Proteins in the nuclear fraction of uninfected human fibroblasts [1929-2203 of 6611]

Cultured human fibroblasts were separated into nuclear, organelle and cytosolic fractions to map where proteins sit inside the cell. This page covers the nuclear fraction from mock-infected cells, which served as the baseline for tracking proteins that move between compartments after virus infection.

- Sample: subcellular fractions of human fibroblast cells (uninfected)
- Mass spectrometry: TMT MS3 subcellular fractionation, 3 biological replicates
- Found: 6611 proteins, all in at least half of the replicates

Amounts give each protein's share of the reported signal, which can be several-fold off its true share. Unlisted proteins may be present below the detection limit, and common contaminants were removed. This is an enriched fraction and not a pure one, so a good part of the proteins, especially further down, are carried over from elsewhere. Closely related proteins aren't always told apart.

1929. FECH — 0.013%, usual location: mitochondrion
1930. WDR11 — 0.013%, usual location: cytoplasm and cytoskeleton
1931. ATP11C — 0.013%, usual location: cell membrane and endoplasmic reticulum
1932. NDUFS3 — 0.013%, usual location: mitochondrion
1933. MED13 — 0.013%, usual location: nucleus
1934. TUBGCP3 — 0.013%, usual location: cytoplasm and cytoskeleton
1935. IRF2BP2 — 0.013%, usual location: cytoplasm and nucleus
1936. ARPC5 — 0.013%, usual location: cytoplasm and cytoskeleton
1937. CLASP2 — 0.013%, usual location: cytoplasm and cytoskeleton
1938. STOML2 — 0.013%, usual location: cell membrane and mitochondrion
1939. RAB1B — 0.013%, usual location: cytoplasm and membrane
1940. PLBD2 — 0.013%, usual location: lysosome
1941. TRIP4 — 0.013%, usual location: nucleus and cytoplasm
1942. CAMSAP2 — 0.013%, usual location: cytoplasm and cytoskeleton
1943. ATP2C1 — 0.013%, usual location: Golgi
1944. RPL29 — 0.013%, usual location: cytoplasm
1945. MINPP1 — 0.013%, usual location: endoplasmic reticulum and secreted
1946. TAOK1 — 0.013%, usual location: cytoplasm
1947. MOXD1 — 0.013%, usual location: endoplasmic reticulum
1948. PTPN11 — 0.013%, usual location: cytoplasm and nucleus
1949. MAP7D3 — 0.013%, usual location: cytoplasm and cytoskeleton
1950. ARHGAP21 — 0.013%, usual location: Golgi and cell junction
1951. ADRM1 — 0.013%, usual location: cytoplasm and nucleus
1952. ANO6 — 0.013%, usual location: cell membrane
1953. NT5DC3 — 0.013%
1954. INPPL1 — 0.013%, usual location: cytoplasm and cytosol
1955. MCAM — 0.013%, usual location: membrane
1956. SUN1 — 0.013%, usual location: nucleus
1957. PHF5A — 0.013%, usual location: nucleus
1958. WDR18 — 0.013%, usual location: nucleus and nucleolus
1959. TGOLN2 — 0.013%, usual location: cell membrane and Golgi
1960. MYO10 — 0.013%, usual location: cytoplasm and cytosol
1961. MAP7D1 — 0.013%, usual location: cytoplasm and cytoskeleton
1962. NOL7 — 0.013%, usual location: nucleus and nucleolus
1963. ENG — 0.013%, usual location: cell membrane
1964. RXRB — 0.013%, usual location: nucleus and cytoplasm
1965. CAPZA1 — 0.013%, usual location: cytoplasm and cytoskeleton
1966. POLD2 — 0.013%, usual location: nucleus
1967. MFN1 — 0.013%, usual location: mitochondrion and cytoplasm
1968. MTCH2 — 0.013%, usual location: mitochondrion
1969. TNS2 — 0.013%, usual location: cell junction and focal adhesion
1970. SPIN1 — 0.013%, usual location: nucleus and nucleolus
1971. MCTS1 — 0.013%, usual location: cytoplasm
1972. ZNF318 — 0.013%, usual location: nucleus
1973. SPAG5 — 0.013%, usual location: cytoplasm and cytoskeleton
1974. NMD3 — 0.013%, usual location: cytoplasm and nucleus
1975. PPAN — 0.013%, usual location: nucleus and nucleolus
1976. PLCB4 — 0.013%, usual location: cell membrane
1977. HBS1L — 0.013%, usual location: cytoplasm
1978. CEP55 — 0.013%, usual location: cytoplasm and cytoskeleton
1979. DYNC1I2 — 0.013%, usual location: cytoplasm and cytoskeleton
1980. ERCC6 — 0.013%, usual location: nucleus and chromosome
1981. ANKFY1 — 0.013%, usual location: cytoplasm and endosome membrane
1982. ZNFX1 — 0.013%, usual location: mitochondrion and cytoplasm
1983. CENPB — 0.013%, usual location: nucleus and chromosome
1984. STK24 — 0.013%, usual location: cytoplasm and nucleus
1985. TUBGCP2 — 0.013%, usual location: cytoplasm and cytoskeleton
1986. SCFD2 — 0.013%
1987. SP1 — 0.013%, usual location: nucleus and cytoplasm
1988. PSMB6 — 0.013%, usual location: cytoplasm and nucleus
1989. TBL1X — 0.013%, usual location: nucleus
1990. DDX55 — 0.013%, usual location: nucleus and nucleoplasm
1991. SPTBN4 — 0.013%, usual location: cytoplasm and cytoskeleton
1992. SEC16A — 0.013%, usual location: endoplasmic reticulum and Golgi
1993. ORC3 — 0.013%, usual location: nucleus and chromosome
1994. EIF4E — 0.013%, usual location: cytoplasm and p-body
1995. DENND2B — 0.013%, usual location: cytoplasm and cell cortex
1996. CSNK2A2 — 0.013%, usual location: nucleus and cytoplasm
1997. RBM42 — 0.013%, usual location: nucleus and cytoplasm
1998. PSME1 — 0.013%
1999. RPS6KA4 — 0.013%, usual location: nucleus
2000. AP2S1 — 0.013%, usual location: cell membrane and membrane
2001. NRAS — 0.013%, usual location: cell membrane and Golgi
2002. FMN2 — 0.013%, usual location: cytoplasm and cytoskeleton
2003. POFUT2 — 0.012%, usual location: endoplasmic reticulum and Golgi
2004. ADD3 — 0.012%, usual location: cytoplasm and cytoskeleton
2005. CDH13 — 0.012%, usual location: cell membrane and cytoplasm
2006. SLC25A11 — 0.012%, usual location: mitochondrion
2007. FAM98A — 0.012%
2008. RBMXL3 — 0.012%
2009. USP36 — 0.012%, usual location: nucleus and nucleolus
2010. SNRPG — 0.012%, usual location: cytoplasm and cytosol
2011. NDUFAF2 — 0.012%, usual location: mitochondrion
2012. NAPA — 0.012%, usual location: cell membrane
2013. SLC25A22 — 0.012%, usual location: mitochondrion
2014. SMARCA2 — 0.012%, usual location: nucleus
2015. SEC23IP — 0.012%, usual location: cytoplasmic vesicle and copii-coated vesicle membrane
2016. VPS11 — 0.012%, usual location: endosome and late endosome membrane
2017. XRCC1 — 0.012%, usual location: nucleus and chromosome
2018. POGLUT2 — 0.012%, usual location: endoplasmic reticulum
2019. ANXA7 — 0.012%
2020. EIF4H — 0.012%, usual location: cytoplasm and perinuclear region
2021. LUC7L — 0.012%
2022. RASA2 — 0.012%, usual location: cytoplasm and perinuclear region
2023. TEAD3 — 0.012%, usual location: nucleus
2024. YEATS2 — 0.012%, usual location: nucleus
2025. PPHLN1 — 0.012%, usual location: nucleus and cytoplasm
2026. RPLP0 — 0.012%, usual location: nucleus and cytoplasm
2027. WDR48 — 0.012%, usual location: nucleus and cytoplasm
2028. TXNRD1 — 0.012%, usual location: cytoplasm and nucleus
2029. DNTTIP1 — 0.012%, usual location: nucleus
2030. VPS33A — 0.012%, usual location: cytoplasmic vesicle and late endosome membrane
2031. SH3PXD2A — 0.012%, usual location: cytoplasm and cell projection
2032. SBNO1 — 0.012%, usual location: nucleus
2033. PEX14 — 0.012%, usual location: peroxisome
2034. CDK2 — 0.012%, usual location: cytoplasm and cytoskeleton
2035. CHID1 — 0.012%, usual location: secreted and lysosome
2036. PSME4 — 0.012%, usual location: cytoplasm and cytosol
2037. ACO1 — 0.012%, usual location: cytoplasm and cytosol
2038. SRBD1 — 0.012%
2039. HMGCL — 0.012%, usual location: mitochondrion and peroxisome
2040. URB1 — 0.012%, usual location: nucleus and nucleolus
2041. SSR1 — 0.012%, usual location: endoplasmic reticulum
2042. ALKBH5 — 0.012%, usual location: nucleus
2043. ARHGAP29 — 0.012%
2044. CDC42 — 0.012%, usual location: cell membrane and cytoplasm
2045. BAG2 — 0.012%
2046. PTPN23 — 0.012%, usual location: nucleus and cytoplasm
2047. STRN3 — 0.012%, usual location: cytoplasm and membrane
2048. FAM50A — 0.012%, usual location: nucleus
2049. RAB6A — 0.012%, usual location: Golgi and cytoplasmic vesicle
2050. UFD1 — 0.012%, usual location: nucleus and cytoplasm
2051. ATAD1 — 0.012%, usual location: mitochondrion and peroxisome
2052. OAS3 — 0.012%, usual location: cytoplasm and nucleus
2053. NOM1 — 0.012%, usual location: nucleus and nucleolus
2054. APP — 0.012%, usual location: cell membrane and membrane
2055. NSFL1C — 0.012%, usual location: nucleus and Golgi
2056. ACOT2 — 0.012%, usual location: mitochondrion
2057. CDK5RAP2 — 0.012%, usual location: cytoplasm and cytoskeleton
2058. ACAA1 — 0.012%, usual location: peroxisome
2059. MIPEP — 0.012%, usual location: mitochondrion
2060. SF3B5 — 0.012%, usual location: nucleus
2061. THUMPD1 — 0.012%
2062. RPL27A — 0.012%, usual location: cytoplasm
2063. YWHAG — 0.012%, usual location: cytoplasm and cytosol
2064. GULP1 — 0.012%, usual location: cytoplasm
2065. TMA16 — 0.012%, usual location: nucleus
2066. PIN4 — 0.012%, usual location: nucleus and nucleolus
2067. NKTR — 0.012%, usual location: cell membrane
2068. PAWR — 0.012%, usual location: cytoplasm and nucleus
2069. ZEB2 — 0.012%, usual location: nucleus and chromosome
2070. TBC1D10B — 0.012%, usual location: cytoplasm and cell membrane
2071. GAK — 0.012%, usual location: cytoplasm and perinuclear region
2072. EPS15 — 0.012%, usual location: cytoplasm and cell membrane
2073. MXRA8 — 0.012%, usual location: cell membrane and cell junction
2074. COL4A2 — 0.012%, usual location: secreted and extracellular space
2075. DDX51 — 0.012%, usual location: nucleus and nucleolus
2076. SIPA1 — 0.012%, usual location: nucleus and cytoplasm
2077. RPL36A — 0.012%, usual location: cytoplasm
2078. CDCA8 — 0.012%, usual location: nucleus and nucleolus
2079. UBXN7 — 0.012%, usual location: nucleus
2080. MRPL3 — 0.012%, usual location: mitochondrion
2081. ATP6V1C1 — 0.012%, usual location: cytoplasmic vesicle and secretory vesicle
2082. NCAPG — 0.012%, usual location: nucleus and cytoplasm
2083. DHCR24 — 0.012%, usual location: endoplasmic reticulum and Golgi
2084. LRRFIP2 — 0.012%
2085. UIMC1 — 0.012%, usual location: nucleus
2086. GBA1 — 0.012%, usual location: lysosome
2087. MRPS34 — 0.012%, usual location: mitochondrion
2088. TERF2IP — 0.012%, usual location: nucleus and cytoplasm
2089. HERC2 — 0.012%, usual location: cytoplasm and cytoskeleton
2090. BIRC5 — 0.012%, usual location: cytoplasm and nucleus
2091. ERAL1 — 0.012%, usual location: mitochondrion
2092. KPNA2 — 0.012%, usual location: cytoplasm and nucleus
2093. MASP1 — 0.012%, usual location: secreted
2094. FBXL18 — 0.012%
2095. RFX1 — 0.012%, usual location: nucleus
2096. DPP4 — 0.012%, usual location: secreted and cell membrane
2097. VPS45 — 0.012%, usual location: Golgi and endosome membrane
2098. YAP1 — 0.012%, usual location: cytoplasm and nucleus
2099. CDK1 — 0.012%, usual location: nucleus and cytoplasm
2100. CLUH — 0.012%, usual location: cytoplasm and cytoplasmic granule
2101. DNMBP — 0.012%, usual location: cytoplasm and Golgi
2102. ALDOC — 0.012%
2103. NOP53 — 0.012%, usual location: nucleus and nucleolus
2104. DOCK11 — 0.012%
2105. ZBTB38 — 0.012%, usual location: nucleus and chromosome
2106. OXA1L — 0.012%, usual location: mitochondrion
2107. SCAF1 — 0.012%, usual location: nucleus
2108. SEPTIN4 — 0.012%, usual location: cytoplasm and cell projection
2109. BPNT2 — 0.012%, usual location: Golgi
2110. PAFAH1B1 — 0.012%, usual location: cytoplasm and cytoskeleton
2111. LSM4 — 0.012%, usual location: nucleus
2112. CRYZ — 0.012%, usual location: cytoplasm
2113. MRPL45 — 0.012%, usual location: mitochondrion
2114. MRPS35 — 0.012%, usual location: mitochondrion
2115. HMGN1 — 0.012%, usual location: nucleus and cytoplasm
2116. AURKB — 0.012%, usual location: nucleus and chromosome
2117. AAAS — 0.012%, usual location: nucleus and nuclear pore complex
2118. BIRC6 — 0.012%, usual location: Golgi and endosome
2119. NCAPH — 0.012%, usual location: nucleus and cytoplasm
2120. SNX18 — 0.012%, usual location: endomembrane system and endosome membrane
2121. ARHGAP1 — 0.012%, usual location: cytoplasm
2122. UBE2S — 0.012%
2123. PRKAR2A — 0.012%, usual location: cytoplasm and cell membrane
2124. SMC5 — 0.012%, usual location: nucleus and chromosome
2125. EHBP1 — 0.012%, usual location: cytoplasm and membrane
2126. BCL9L — 0.012%, usual location: nucleus
2127. MAN2B1 — 0.012%, usual location: lysosome
2128. SUPV3L1 — 0.012%, usual location: nucleus and mitochondrion
2129. TAF2 — 0.012%, usual location: nucleus
2130. ERLEC1 — 0.012%, usual location: endoplasmic reticulum
2131. SAMD9 — 0.012%, usual location: cytoplasm
2132. RBPJ — 0.012%, usual location: nucleus and cytoplasm
2133. INTS7 — 0.012%, usual location: nucleus and chromosome
2134. GK — 0.012%, usual location: mitochondrion and nucleus
2135. KMT2D — 0.012%, usual location: nucleus
2136. SERPINE2 — 0.012%, usual location: secreted and extracellular space
2137. VPS41 — 0.012%, usual location: endosome membrane and late endosome membrane
2138. DHX57 — 0.012%
2139. USP19 — 0.012%, usual location: endoplasmic reticulum
2140. KIRREL1 — 0.012%, usual location: cell membrane
2141. TMEM209 — 0.012%, usual location: membrane and nucleus
2142. STRN — 0.012%, usual location: cytoplasm and membrane
2143. STAT3 — 0.012%, usual location: cytoplasm and nucleus
2144. ZFP91 — 0.012%, usual location: nucleus
2145. UCHL5 — 0.012%, usual location: cytoplasm and nucleus
2146. MTA3 — 0.012%, usual location: nucleus and cytoplasm
2147. GRN — 0.012%, usual location: secreted and lysosome
2148. ZFHX3 — 0.012%, usual location: nucleus and cytoplasm
2149. USP8 — 0.012%, usual location: cytoplasm and nucleus
2150. SUGP1 — 0.012%, usual location: nucleus
2151. KHDRBS3 — 0.012%, usual location: nucleus
2152. CBX8 — 0.012%, usual location: nucleus
2153. SEC62 — 0.012%, usual location: endoplasmic reticulum
2154. FHL1 — 0.012%, usual location: cytoplasm and nucleus
2155. NIPSNAP1 — 0.012%, usual location: mitochondrion
2156. MGA — 0.012%, usual location: nucleus
2157. RABGAP1 — 0.012%, usual location: cytoplasm and cytosol
2158. SIN3B — 0.011%, usual location: nucleus
2159. VPS4B — 0.011%, usual location: late endosome membrane
2160. SNTB1 — 0.011%, usual location: cell membrane and sarcolemma
2161. ALDH6A1 — 0.011%, usual location: mitochondrion
2162. AGO2 — 0.011%, usual location: cytoplasm and p-body
2163. LARS2 — 0.011%, usual location: mitochondrion
2164. ZBTB11 — 0.011%, usual location: nucleus and nucleolus
2165. MAP4K4 — 0.011%, usual location: cytoplasm
2166. ELL2 — 0.011%, usual location: nucleus
2167. PHC2 — 0.011%, usual location: nucleus
2168. LSM7 — 0.011%, usual location: nucleus
2169. OSBPL5 — 0.011%, usual location: endoplasmic reticulum
2170. RMDN3 — 0.011%, usual location: mitochondrion and cytoplasm
2171. PSME2 — 0.011%
2172. EXOSC5 — 0.011%, usual location: nucleus and nucleolus
2173. PSMD7 — 0.011%
2174. NHP2 — 0.011%, usual location: nucleus and nucleolus
2175. PRMT5 — 0.011%, usual location: cytoplasm and nucleus
2176. ERGIC3 — 0.011%, usual location: endoplasmic reticulum and Golgi
2177. SNRPF — 0.011%, usual location: cytoplasm and cytosol
2178. NAA35 — 0.011%, usual location: cytoplasm
2179. SENP6 — 0.011%, usual location: nucleus
2180. CTNNA2 — 0.011%, usual location: cell membrane and cytoplasm
2181. RPAP3 — 0.011%
2182. AFG2A — 0.011%, usual location: cytoplasm and mitochondrion
2183. MACO1 — 0.011%, usual location: nucleus and cell projection
2184. DHRS7 — 0.011%, usual location: endoplasmic reticulum
2185. COX5A — 0.011%, usual location: mitochondrion
2186. DMAP1 — 0.011%, usual location: nucleus and cytoplasm
2187. FOSL1 — 0.011%, usual location: nucleus
2188. ARHGAP5 — 0.011%, usual location: cytoplasm and cell membrane
2189. CCDC88A — 0.011%, usual location: cell membrane and cytoplasm
2190. RAB3GAP1 — 0.011%, usual location: cytoplasm and endoplasmic reticulum
2191. CWC27 — 0.011%, usual location: nucleus
2192. CDK9 — 0.011%, usual location: nucleus and cytoplasm
2193. TOMM34 — 0.011%, usual location: cytoplasm and mitochondrion
2194. WDR76 — 0.011%
2195. MIS18BP1 — 0.011%, usual location: nucleus and chromosome
2196. TP53BP2 — 0.011%, usual location: cytoplasm and perinuclear region
2197. MAP2K3 — 0.011%
2198. ANXA11 — 0.011%, usual location: cytoplasm and melanosome
2199. EML4 — 0.011%, usual location: cytoplasm and cytoskeleton
2200. MOSPD2 — 0.011%, usual location: endoplasmic reticulum
2201. HEXA — 0.011%, usual location: lysosome
2202. ITPRID2 — 0.011%, usual location: cytoplasm
2203. ZNF598 — 0.011%, usual location: cytoplasm and cytosol